Homo sapiens RAS guanyl-releasing protein 2 (RASGRP2)

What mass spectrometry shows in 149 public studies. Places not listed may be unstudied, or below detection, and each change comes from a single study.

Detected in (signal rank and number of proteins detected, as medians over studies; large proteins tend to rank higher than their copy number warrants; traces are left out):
- platelets | no. 270 of 3100 (7 studies, 140 to 690)
- blood platelets | no. 280 of 2600 (4 studies, 180 to 420)
- intermediate monocytes | no. 500 of 4100 (1 study)
- KG-1a cells | no. 730 of 6000 (1 study)
- naive T cells | no. 840 of 5400 (1 study)
- SIG-M5 cells | no. 1000 of 5800 (1 study)
- blood serum | no. 480 of 1300 (1 study)
- memory T cells | no. 1000 of 5500 (1 study)
- conventional CD4+ T cells | no. 790 of 3000 (1 study)
- OCI-AML2 cells | no. 1100 of 5200 (2 studies, 990 to 1100)
- blood | no. 870 of 3400 (1 study)
- CD4+CCR6+ T cells | no. 1100 of 5000 (1 study)
- KG-1 cells | no. 1200 of 6000 (1 study)
- peripheral blood mononuclear cells | no. 1300 of 6100 (4 studies, 530 to 2500)
- OCI-AML5 cells | no. 1300 of 5900 (1 study)
- CD3+ T cells | no. 960 of 3100 (1 study)
- regulatory T cells | no. 990 of 3100 (1 study)
- low-density neutrophils | no. 1100 of 3200 (1 study)
- OCI-AML3 cells | no. 1200 of 4300 (3 studies, 720 to 1300)
- SET-2 cells | no. 1500 of 5900 (1 study)
- SKM-1 cells | no. 1500 of 6000 (1 study)
- blood neutrophils | no. 1100 of 3500 (10 studies, middle half 1100 to 1200)
- thrombus | no. 940 of 2300 (1 study)
- neutrophils | no. 1100 of 3100 (4 studies, 770 to 1800)
- leukocytes | no. 600 of 880 (1 study)
- THP-1 cells (Homo sapiens with Semliki Forest virus) | no. 1500 of 4900 (1 study)
- Mono-Mac-6 cells | no. 1800 of 6000 (1 study)
- bronchoalveolar lavage fluid | no. 1600 of 4600 (1 study)
- leukemic stem/progenitor cells | no. 2000 of 7800 (1 study)
- AML blasts | no. 1800 of 5800 (2 studies, 1500 to 2000)
- HL-60 cells | no. 1800 of 5700 (3 studies, 1400 to 2300)
- ME-1 cells | no. 1800 of 5800 (1 study)
- vertebra bone marrow | no. 1800 of 5400 (1 study)
- TEX cells | no. 2000 of 6800 (1 study)
- CD34+ bone marrow cells | no. 1600 of 4100 (1 study)
- pelvis | no. 1800 of 5400 (1 study)
- occipital artery | no. 1600 of 4200 (1 study)
- MM6 cells | no. 1900 of 5900 (1 study)
- NB4 cells | no. 1700 of 4900 (2 studies, 1500 to 2000)
- CD8+ T cells | no. 1300 of 2600 (1 study)
- THP-1 macrophages (Homo sapiens with Vaccinia virus) | no. 2200 of 7200 (1 study)
- CD34+ hematopoietic stem/progenitor cells | no. 2200 of 7000 (1 study)
- peripheral blood leukemia cells | no. 2000 of 5600 (3 studies, 1600 to 2000)
- UT-7 cells | no. 2100 of 5900 (1 study)
- chronic lymphocytic leukemia cells | no. 1700 of 3800 (3 studies, 1000 to 2300)
- umbilical cord blood | no. 1300 of 2200 (1 study)
- peripheral blood AML blasts | no. 2000 of 5500 (1 study)
- MOLM-13 cells | no. 2100 of 5800 (3 studies, 1400 to 3400)
- RS4;11 cells | no. 2200 of 5800 (1 study)
- MV4-11 cells | no. 2200 of 6000 (5 studies, 1400 to 3700)
- PLB-985 cells | no. 2200 of 5900 (1 study)
- mobilized peripheral blood CD34+ cells | no. 2700 of 8300 (1 study)
- sputum | no. 1500 of 2600 (1 study)
- EOL-1 cells | no. 2300 of 5900 (1 study)
- monocytes | no. 1600 of 3000 (3 studies, 1400 to 1900)
- cortical organoids | no. 2400 of 6100 (1 study)
- HEL92.1.7 cells | no. 2300 of 5800 (1 study)
- ML-2 cells | no. 2300 of 5800 (1 study)
- peripheral blood leukocytes | no. 2000 of 4100 (1 study)
- monocytes (Homo sapiens with Zika virus) | no. 1700 of 2800 (1 study)
- vertebra | no. 2500 of 5700 (1 study)
- THP-1 cells | no. 2500 of 5900 (12 studies, middle half 1500 to 2900)
- THP-1 macrophages | no. 2300 of 4900 (3 studies, 1900 to 3000)
- AML cells | no. 2600 of 6000 (3 studies, 2200 to 2600)
- PL-21 cells | no. 2500 of 5700 (1 study)
- U937 cells | no. 2600 of 5800 (5 studies, 2300 to 4500)
- pelvis bone marrow | no. 2600 of 5500 (1 study)
- PEER cells | no. 2100 of 3400 (1 study)
- thymus | no. 2000 of 3100 (1 study)
- U1 cells (Homo sapiens with Human immunodeficiency virus 1) | no. 2900 of 6400 (1 study)
- skin-derived mast cells | no. 2300 of 4100 (1 study)
- activated CD4+ T cells | no. 2100 of 3400 (1 study)
- temporal artery | no. 2400 of 4200 (1 study)
- T cells | no. 2600 of 4700 (2 studies, 1800 to 3400)
- bone marrow plasma cells | no. 3000 of 5900 (1 study)
- Kasumi-1 cells | no. 3100 of 5900 (1 study)
- cancer cell lines | no. 3500 of 7300 (1 study)
- tonsil | no. 2900 of 5000 (1 study)
- hippocampal graft (Homo sapiens with Mus musculus) | no. 3600 of 7600 (1 study)
- T-ALL cells | no. 3700 of 7500 (1 study)
- pleura | no. 3200 of 5500 (1 study)
- skull bone marrow | no. 2800 of 4300 (1 study)
- acute myeloid leukemia cells | no. 2900 of 4300 (1 study)
- NALM-6 cells | no. 4000 of 8100 (1 study)
- prefrontal cortex | no. 4100 of 8500 (1 study)
- adrenal gland | no. 3700 of 6300 (1 study)
- skull | no. 3300 of 5100 (1 study)
- thoracic aorta | no. 3900 of 6800 (1 study)
- CD8+ CAR-T cells | no. 3800 of 6400 (1 study)
- Jurkat cells | no. 4200 of 7700 (3 studies, 3500 to 4500)
- liver | no. 3800 of 6200 (2 studies, 2700 to 5000)
- MEG-01 cells | no. 4200 of 7400 (1 study)
- SEM cells | no. 4500 of 8100 (1 study)
- testis | no. 3800 of 5700 (1 study)
- Ramos cells | no. 4100 of 6800 (1 study)
- melanoma | no. 4300 of 7300 (1 study)
- KBM-7 cells | no. 4500 of 7500 (1 study)
- induced pluripotent stem cells | no. 4700 of 7600 (2 studies, 4300 to 5000)
- lung | no. 5100 of 8800 (1 study)
- mesenchymal stem cells | no. 4900 of 7500 (1 study)
- pancreatic tumor | no. 5400 of 8200 (2 studies, 4900 to 5900)
- embryoid bodies | no. 6100 of 9500 (1 study)

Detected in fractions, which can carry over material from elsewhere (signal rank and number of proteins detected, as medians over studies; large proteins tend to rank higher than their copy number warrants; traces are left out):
- blood plasma, depleted of abundant proteins | no. 290 of 3500 (2 studies, 200 to 380)
- platelets, extracellular vesicles | no. 180 of 810 (1 study)
- platelets, secretome | no. 350 of 1900 (1 study)
- blood plasma, extracellular vesicles | no. 480 of 2700 (2 studies, 450 to 520)
- brain white matter, myelin | no. 780 of 4600 (1 study)
- KG-1a cells, SMA-resistant membranes | no. 780 of 2700 (1 study)

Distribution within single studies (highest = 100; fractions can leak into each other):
- haematopoietic and lymphoid cancer cell lines 100, soft tissue cancer cell lines 19, bone cancer cell lines 18, prostate cancer cell lines 14, down to autonomic ganglia cancer cell lines 5
- KG-1a cells 100, SIG-M5 cells 66, OCI-AML2 cells 58, KG-1 cells 49, down to SD-1 cells 8
- MOLT-13 cells 100, KOPN-8 cells 92, MHH-CALL-4 cells 83, COG-LL-394h cells 83, down to COG-LL-332h cells 20
- MOLM-16 cells 100, NOMO-1 cells 57, K562 cells 5

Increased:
- 10-week cortical organoids differentiated from human induced pluripotent stem cells vs human induced pluripotent stem cells (UCLiOO017-A-1 line); cortical organoids (IDMA medium) vs undifferentiated iPSCs: 43x (n=3)
- 10-week cortical organoids differentiated from human induced pluripotent stem cells vs human induced pluripotent stem cells (UCLiOO017-A-1 line); cortical organoids (BrainPhys medium) vs undifferentiated iPSCs: 51x (n=3)
- human iPSC-derived cells carrying doxycycline-inducible NGN2, cultured feeder-free; day 7 of neuronal induction vs undifferentiated iPSCs: 1.7x (n=3)
- human iPSC-derived cells carrying doxycycline-inducible NGN2, cultured feeder-free; day 14 of neuronal induction vs undifferentiated iPSCs: 3.1x (n=3)
- human KOLF2.1J iPSCs differentiated into neurons in culture; day 10 of neuronal differentiation vs undifferentiated iPSCs: 1.6x (n=5)
- human KOLF2.1J iPSCs differentiated into neurons in culture; day 14 of neuronal differentiation vs undifferentiated iPSCs: 2.7x (n=5)
- human KOLF2.1J iPSCs differentiated into neurons in culture; day 21 of neuronal differentiation vs undifferentiated iPSCs: 3.1x (n=5)
- human KOLF2.1J iPSCs differentiated into neurons in culture; day 28 of neuronal differentiation vs undifferentiated iPSCs: 2.2x (n=5)
- human MEG-01 megakaryoblastic cells; wild-type FLI1 overexpression vs empty vector: 1.7x (n=4)
- PMA-differentiated human THP-1 macrophages; MVA infection (12 h) vs mock-infected (12 h): 1.3x (n=2)
- tissue-engineered human veins; reconditioning with whole blood vs decellularized: 2.4x (n=15)

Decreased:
- primary B cells isolated from human peripheral blood and cultured; EBV infection (2 days) vs uninfected: 2.8x (n=3)
- primary B cells isolated from human peripheral blood and cultured; EBV infection (4 days) vs uninfected: 7x (n=3)
- primary B cells isolated from human peripheral blood and cultured; EBV infection (7 days) vs uninfected: 8.4x (n=3)
- primary B cells isolated from human peripheral blood and cultured; EBV infection (14 days) vs uninfected: 13x (n=3)
- primary B cells isolated from human peripheral blood and cultured; EBV infection (28 days) vs uninfected: 17x (n=3)
- primary chronic lymphocytic leukemia B cells from peripheral blood of patients, cultured ex vivo; 24 h after BCR stimulation vs before stimulation: 1.7x (n=6)
- primary chronic lymphocytic leukemia B cells from peripheral blood of patients, cultured ex vivo; 48 h after BCR stimulation vs before stimulation: 2.9x (n=6)
- primary chronic lymphocytic leukemia B cells from peripheral blood of patients, cultured ex vivo; 96 h after BCR stimulation vs before stimulation: 8.6x (n=6)
- embryoid bodies differentiated from human hi12 iPSCs vs human hi12 induced pluripotent stem cells; embryoid bodies vs iPSCs: 1.9x (n=3)
- embryoid bodies differentiated from human H9 embryonic stem cells vs human H9 embryonic stem cells; embryoid body differentiation vs undifferentiated stem cells: 1.5x (n=3)
- embryoid bodies differentiated from human HS980 embryonic stem cells vs human HS980 embryonic stem cells; embryoid body differentiation vs undifferentiated stem cells: 1.7x (n=3)
- CD34-positive hematopoietic stem cells from mobilized peripheral blood of healthy donors, expanded in vitro; 14 days on 3D PDMS scaffolds vs day 0: 1.7x (n=4)
- human HL-60 clone 15 cells; sodium butyrate (0.5 mM, 5 days) vs undifferentiated: 1.9x (n=4)
- human HL-60 clone 15 cells; sodium butyrate plus IL-5 (5 days) vs undifferentiated: 2.5x (n=4)
- H9 human embryonic stem cells differentiating into induced neurons by NGN2 induction; day 1 vs day 0 of neuronal differentiation: 2.6x (n=2)
- H9 human embryonic stem cells differentiating into induced neurons by NGN2 induction; day 2 vs day 0 of neuronal differentiation: 7.9x (n=2)
- H9 human embryonic stem cells differentiating into induced neurons by NGN2 induction; day 4 vs day 0 of neuronal differentiation: 19x (n=2)
- H9 human embryonic stem cells differentiating into induced neurons by NGN2 induction; day 6 vs day 0 of neuronal differentiation: 26x (n=2); this study has 3 more such comparisons
- human KOLF2.1J iPSCs differentiated into neurons in culture; day 3 of neuronal differentiation vs undifferentiated iPSCs: quantified only in day 0 (n=5)
- human KOLF2.1J iPSCs differentiated into neurons in culture; day 7 of neuronal differentiation vs undifferentiated iPSCs: 2.1x (n=5)
- human K562 leukemia cells; CDS2 knockout vs control sgRNA: 2.1x (n=4)
- monocyte-derived myeloid cells from healthy human blood donors vs monocytes from healthy human blood donors; M1 macrophages vs monocytes: quantified only in Monocytes (n=3)
- human MOLM-14 acute myeloid leukemia cells; crenolanib plus HPI-1 combination vs DMSO control: 1.3x (n=3)
- extracellular vesicles secreted by human MOLM-14 acute myeloid leukemia cells; 100 nM crenolanib vs DMSO control: 2.2x (n=3)
- extracellular vesicles secreted by human MOLM-14 acute myeloid leukemia cells; 10 nM crenolanib plus 50 nM HPI-1 vs DMSO control: 1.8x (n=3)
- human NCI-H1944 lung adenocarcinoma cells; IFN-γ (48 h) vs no IFN-γ, both with PTP4A1 siRNA: 1.4x (n=3)
- in vitro stimulated primary human T cells; chronic vs acute stimulation at day 6: 5x (n=3)
- in vitro stimulated primary human T cells; chronic vs acute stimulation at day 8: 5.2x (n=3)
- PMA-differentiated human THP-1 macrophages vs human THP-1 cells; PMA-differentiated M0 macrophages vs undifferentiated THP-1 monocytes: quantified only in THP-1 monocytes (n=3)
- human U1 promonocytic cells latently infected with HIV-1; prostratin vs untreated: 1.3x (n=3)

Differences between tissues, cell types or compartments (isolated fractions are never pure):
- Homo sapiens CD4+ T cells; nucleus vs cytosol, resting cells: 2.2x lower (n=3)
- Homo sapiens CD4+ T cells; membrane/organelle fraction vs cytosol, resting cells: 1.7x lower (n=3)
- Homo sapiens cell surface; RS4;11 B-ALL cells vs EBV B lymphoblastoid cells: quantified only in RS4;11 (n=3)
- Homo sapiens; skull vs pelvis: 1.7x lower (n=15)

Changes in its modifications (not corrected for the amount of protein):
- S116 phosphorylation (Q7LDG7): washed blood platelets from healthy adult volunteers; CRP-XL (10 µg/ml, 5 min) vs resting: 2.2x higher (n=5)
- S116 phosphorylation (Q7LDG7): mononuclear cells from acute myeloid leukemia patient blood, snap-frozen; overnight delay vs direct processing, both snap-frozen: 2.1x higher (n=2)
- S116 phosphorylation (Q7LDG7): human SU-DHL-4 cells; additional 10% serum (10 min) vs untreated: 1.6x lower (n=4)
- S117 phosphorylation (Q7LDG7): mononuclear cells from acute myeloid leukemia patient blood, snap-frozen; overnight delay vs direct processing, both snap-frozen: 1.9x higher (n=2)
- S204 and/or S213 phosphorylation (Q7LDG7): human PANC-1 pancreatic carcinoma cells; vvDD-IL2 vaccinia virus infection vs mock: 1.4x higher (n=4)
- S394 phosphorylation (Q7LDG7): human skin-derived mast cells cultured from skin; SCF (8 min) vs untreated: quantified only in SCF 8 min (n=3)
- S394 phosphorylation (Q7LDG7): human skin-derived mast cells cultured from skin; SCF (30 min) vs untreated: quantified only in SCF 30 min (n=3)
- S394 phosphorylation (Q7LDG7): human skin-derived mast cells cultured from foreskin tissue; SCF (8 min) vs untreated: quantified only in SCF 8 min (n=3)
- S394 phosphorylation (Q7LDG7): human skin-derived mast cells cultured from foreskin tissue; SCF (30 min) vs untreated: quantified only in SCF 30 min (n=3)
- S394 phosphorylation (Q7LDG7): CMAS knockout THP-1 macrophages stimulated with LPS; lipid-tethered Siglec-9 glycopolypeptide vs vehicle, both with LPS for 5 min: 1.8x higher (n=3)
- S554 phosphorylation (Q7LDG7): human hepatocellular carcinoma cells, phosphopeptide-enriched; glucagon vs vehicle: quantified only in glucagon (n=4)
- S563 phosphorylation (Q7LDG7): washed blood platelets from healthy adult volunteers; CRP-XL (10 µg/ml, 5 min) vs resting: 2.6x higher (n=5)
- S576 phosphorylation (Q7LDG7): human BL-2 Burkitt lymphoma cells; 30 min anti-IgM stimulation vs unstimulated, both with DMSO solvent: 1.4x higher (n=2)
- S576 phosphorylation (Q7LDG7): human Jurkat T cells; activation for 15 min vs unstimulated: 1.5x lower (n=3)
- S576 phosphorylation (Q7LDG7): human skin-derived mast cells cultured from skin; SCF (8 min) vs untreated: 3.3x higher (n=3)
- S576 phosphorylation (Q7LDG7): human skin-derived mast cells cultured from skin; SCF (30 min) vs untreated: 3.2x higher (n=3)
- S576 phosphorylation (Q7LDG7): human skin-derived mast cells cultured from foreskin tissue; SCF (8 min) vs untreated: 3.3x higher (n=3)
- S576 phosphorylation (Q7LDG7): human skin-derived mast cells cultured from foreskin tissue; SCF (30 min) vs untreated: 3.2x higher (n=3)
- S576 phosphorylation (Q7LDG7): CMAS knockout THP-1 macrophages stimulated with LPS; soluble Siglec-9 glycopolypeptide vs vehicle, both with LPS for 5 min: 1.6x lower (n=3)
- S576 phosphorylation (Q7LDG7): CMAS knockout THP-1 macrophages stimulated with LPS; lipid-tethered Siglec-9 glycopolypeptide vs vehicle, both with LPS for 5 min: 1.7x lower (n=3)
- S578 phosphorylation (Q7LDG7): human BL-2 Burkitt lymphoma cells; 30 min anti-IgM stimulation vs unstimulated, both with DMSO solvent: 1.4x higher (n=2)
- S587 phosphorylation (Q7LDG7): washed blood platelets from healthy adult volunteers; CRP-XL (10 µg/ml, 5 min) vs resting: 1.4x higher (n=5)